Title: Probable delta-1-pyrroline-5-carboxylate dehydrogenase (SPBC24C6.04) in Schizosaccharomyces pombe [O74766]

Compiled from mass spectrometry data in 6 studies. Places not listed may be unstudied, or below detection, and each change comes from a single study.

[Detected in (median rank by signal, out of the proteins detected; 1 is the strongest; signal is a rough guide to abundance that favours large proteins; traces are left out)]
• cultured cells: rank 64 of 1800 (4 studies, 32 to 120)

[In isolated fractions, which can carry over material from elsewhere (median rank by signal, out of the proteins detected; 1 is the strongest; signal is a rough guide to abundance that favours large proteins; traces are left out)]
• cultured cells, culture medium: rank 180 of 2800 (1 study)

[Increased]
• culture medium of Schizosaccharomyces pombe cells grown in defined synthetic medium for 12 h; phosphate starvation for 12 h vs phosphate-replete medium: 2.3x (n=3)

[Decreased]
• Schizosaccharomyces pombe whole-cell lysates; phosphate-free medium for 24 h vs before starvation: 1.6x